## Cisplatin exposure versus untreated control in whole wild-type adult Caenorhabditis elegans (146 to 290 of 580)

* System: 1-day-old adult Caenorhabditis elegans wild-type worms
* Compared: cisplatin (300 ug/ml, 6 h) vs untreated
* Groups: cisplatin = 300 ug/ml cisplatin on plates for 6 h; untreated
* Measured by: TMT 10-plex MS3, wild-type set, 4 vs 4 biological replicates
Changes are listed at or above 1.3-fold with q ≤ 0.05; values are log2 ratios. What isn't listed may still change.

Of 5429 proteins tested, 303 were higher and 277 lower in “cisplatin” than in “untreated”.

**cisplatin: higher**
CELE_F56D5.3 (NADH:flavin oxidoreductase/NADH oxidase N-terminal domain-containing protein): +0.9; CELE_F55B11.3 (DUF19 domain-containing protein): +0.9; CELE_K09H9.2 (Sister chromatid cohesion protein DCC1): +0.9; clec-66 (C-type LECtin): +0.9; puf-5 (Pumilio domain-containing protein 5): +0.9; CELE_T05F1.2 (F-box associated domain-containing protein): +0.9; C34H4.1 (Amine oxidase): +0.9; CELE_W05F2.3 (Transmembrane protein): +0.9; CELE_F21D5.1 (Phosphoacetylglucosamine mutase): +0.9; CELE_W01F3.2 (Uncharacterized protein): +0.9; nop-1 (Pseudocleavage protein nop-1): +0.9; rep-1 (Rab proteins geranylgeranyltransferase component A 1): +0.9; efk-1 (Eukaryotic elongation factor 2 kinase): +0.9; clec-223 (C-type LECtin): +0.9; oig-2 (One IG domain): +0.9; meg-1 (Protein meg-1): +0.8; skpo-1 (Peroxidase skpo-1): +0.8; egg-1 (LDL receptor repeat-containing protein egg-1): +0.8; CELE_W05B5.1 (Uncharacterized protein): +0.8.
rme-2 (Receptor Mediated Endocytosis): +0.8; rec-8 (Meiotic recombination protein rec-8): +0.8; dod-23 (Downstream Of DAF-16 (Regulated by DAF-16)): +0.8; rskn-1 (Putative ribosomal protein S6 kinase alpha-1): +0.8; ugt-26 (UDP-glucuronosyltransferase): +0.8; rmd-1 (Regulator of microtubule dynamics protein 1): +0.8; tes-1 (TEStin (Human testis-derived transcript) homolog): +0.8; CELE_F18A1.7 (Chondroitin proteoglycan 4 domain-containing protein): +0.8; CELE_F38E9.1 (PLCXc domain-containing protein): +0.8; edc-3 (Yeast Enhancer of DeCapping homolog): +0.8; lin-41 (Protein lin-41): +0.8; F44E2.7 (Putative zinc finger protein F44E2.7): +0.8; CELE_D1081.7 (HTH OST-type domain-containing protein): +0.8; CELE_ZK228.3 (YitH/HolE acetyltransferase (GNAT) domain-containing protein): +0.8; dpf-2 (Dipeptidyl peptidase family member 2): +0.7; CELE_F17A9.5 (NADH:flavin oxidoreductase/NADH oxidase N-terminal domain-containing protein): +0.7; tdc-1 (Tyrosine decarboxylase): +0.7; CELE_T08H10.3 (Uncharacterized protein): +0.7; CELE_W01A8.2 (UPF0235 protein): +0.7.
cpn-1 (CPN-1): +0.7; lin-5 (Spindle apparatus protein lin-5): +0.7; clec-209 (C-type LECtin): +0.7; hcp-4 (CENP-C-like protein HCP-4): +0.7; CELE_F29C6.1 (TCTP domain-containing protein): +0.7; comt-3 (Catechol-O-MethylTransferase family): +0.7; rsd-3 (ENTH domain-containing protein): +0.7; egg-6 (Leucine-rich repeat-containing protein egg-6): +0.7; mppb-1 (Mitochondrial-processing peptidase subunit beta): +0.7; CELE_K02F6.7 (Tudor domain-containing protein): +0.7; C53A5.13 (Fibronectin type-III domain-containing protein): +0.7; T05H10.4 (Uncharacterized protein T05H10.4): +0.7; cgef-1 (CDC-42 Guanine nucleotide Exchange Factor): +0.7; csn-5 (COP9 signalosome complex subunit 5): +0.7; meg-2 (Protein meg-2): +0.7; ret-1 (Reticulon-like protein): +0.7; egg-3 (Protein tyrosine phosphatase-like protein egg-3): +0.7; F37C4.5 (Protein F37C4.5): +0.7; csc-1 (Chromosome segregation and cytokinesis defective protein 1): +0.7.
gst-7 (Probable glutathione S-transferase 7): +0.7; CELE_Y39B6A.42 (Uncharacterized protein): +0.7; CELE_F39B2.3 (15-oxoprostaglandin 13-reductase): +0.7; idi-1 (Isopentenyl-diphosphate isomerase): +0.7; gpd-1 (Glyceraldehyde-3-phosphate dehydrogenase 1): +0.7; syp-4 (Synaptonemal complex protein 4): +0.7; CELE_Y54E10A.12 (PH domain-containing protein): +0.6; ugt-13 (UDP-GlucuronosylTransferase): +0.6; syx-4 (Putative syntaxin-4): +0.6; wago-4 (Argonaute protein wago-4): +0.6; CELE_ZK105.1 (T20D4.11-like domain-containing protein): +0.6; CELE_Y65B4BL.4 (Dolichyl-phosphate-mannose--protein mannosyltransferase): +0.6; C24G6.8 (Probable peptidyl-tRNA hydrolase 2): +0.6; cec-7 (C.Elegans Chromodomain protein): +0.6; egg-2 (LDL receptor repeat-containing protein egg-2): +0.6; gst-12 (Glutathione S-Transferase): +0.6.

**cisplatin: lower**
CELE_E01G4.6 (CPG4 domain-containing protein): -1.2; CELE_W03F9.4 (Choline/carnitine acyltransferase domain-containing protein): -1.2; CELE_T18D3.1 (WD repeat-containing protein 89): -1.2; CELE_F33D4.6 (AECM cysteine-cradle domain-containing protein): -1.2; C55A6.3 (DeHydrogenases, Short chain): -1.2; CELE_F57H12.6 (DUF148 domain-containing protein): -1.2; col-19 (Cuticle collagen 19): -1.1; C06A8.6 (U2A'/phosphoprotein 32 family A C-terminal domain-containing protein): -1.1; CELE_T22B7.7 (HotDog ACOT-type domain-containing protein): -1.1; col-39 (Cuticle collagen 39): -1.1; col-14 (Cuticle collagen 14): -1.1; tag-297 (ShKT domain-containing protein): -1.1; nep-1 (Neprilysin-1): -1.1; CELE_T20G5.14 (ATP synthase subunit e, mitochondrial): -1.0; ost-1 (SPARC): -1.0; rcq-5 (ReCQ DNA helicase family): -1.0; CELE_K08E7.5 (Prion-like-(Q/N-rich)-domain-bearing protein): -1.0; tiar-2 (TIA-1/TIAL RNA binding protein homolog): -1.0; col-12 (Cuticle collagen 12): -1.0; C11H1.9 (CRAL-TRIO domain-containing protein): -1.0.
C31H2.4 (Putative protein C31H2.4): -1.0; CELE_F35H10.10 (CELF35-1): -1.0; CELE_K03B8.6 (Uncharacterized protein): -1.0; F46B6.12 (UPF0587 protein F46B6.12): -1.0; spe-15 (Myosin motor domain-containing protein): -0.9; bed-2 (BED-type zinc finger putative transcription factor): -0.9; saeg-1 (Suppressor of activated egl-4 protein 1): -0.9; fbn-1 (EGF-like domain-containing protein): -0.9; cpt-6 (Carnitine Palmitoyl Transferase): -0.9; col-140 (COLlagen): -0.9; tni-1 (Troponin I 1): -0.9; col-60 (COLlagen): -0.9; dpy-22 (Mediator of RNA polymerase II transcription subunit 12): -0.9; CELE_Y49E10.16 (Fungal lipase-type domain-containing protein): -0.9; igcm-3 (ImmunoGlobulin-like Cell adhesion Molecule family): -0.9; trpp-3 (Trafficking protein particle complex subunit 3 homolog): -0.8; CELE_F16F9.4 (Alpha/beta hydrolase fold-3 domain-containing protein): -0.8; CELE_F39C12.1 (GATOR2 complex protein MIO zinc-ribbon like domain-containing protein): -0.8; frm-2 (FERM domain (Protein4.1-ezrin-radixin-moesin) family): -0.8; col-20 (COLlagen): -0.8.
lin-36 (Protein lin-36): -0.8; C27F2.4 (Methyltransferase BUD23): -0.8; rol-3 (Protein roller-3): -0.8; ceh-20 (Homeobox protein ceh-20): -0.8; col-124 (COLlagen): -0.8; lgc-26 (Ligand-Gated ion Channel): -0.8; acs-10 (Fatty Acid CoA Synthetase family): -0.8; tag-76 (Putative protein tag-76): -0.8; trap-3 (TRanslocon-Associated Protein): -0.8; dao-2 (Dauer or Aging adult Overexpression): -0.8; C05E7.1 (GM2 Activator Protein family member): -0.8; duox-2 (DUal OXidase): -0.8; CELE_Y69A2AR.32 (K Homology domain-containing protein): -0.8; gly-11 (Putative polypeptide N-acetylgalactosaminyltransferase 11): -0.8; CELE_ZK470.2 (Growth-regulating factor): -0.8; mua-3 (Transmembrane cell adhesion receptor mua-3): -0.8; cyp-37a1 (CYtochrome P450 family): -0.8; CELE_ZK265.7 (NAM-associated domain-containing protein): -0.8; clec-10 (C-type LECtin): -0.8; ifc-1 (Intermediate filament protein ifc-1): -0.8.
CELE_Y51H7C.13 (CC domain-containing protein): -0.7; CELE_F26A3.5 (DDE_Tnp_1_7 domain-containing protein): -0.7; unc-49 (Ionotropic GABA receptor subunit UNC-49B.3): -0.7; CELE_Y95B8A.8 (DZF domain-containing protein): -0.7; dnj-27 (DNaJ domain (Prokaryotic heat shock protein)): -0.7; CELE_F55F8.7 (Protein-tyrosine-phosphatase): -0.7; nas-37 (Zinc metalloproteinase nas-37): -0.7; yif-1 (YIP1-Interacting Factor homolog): -0.7; CELE_K10D3.4 (BPTI/Kunitz inhibitor domain-containing protein): -0.7; CELE_T24B8.7 (Ubiquitin carboxyl-terminal hydrolase): -0.7; F10D7.3 (Uncharacterized monothiol glutaredoxin F10D7.3): -0.7; fkb-5 (Peptidylprolyl isomerase): -0.7.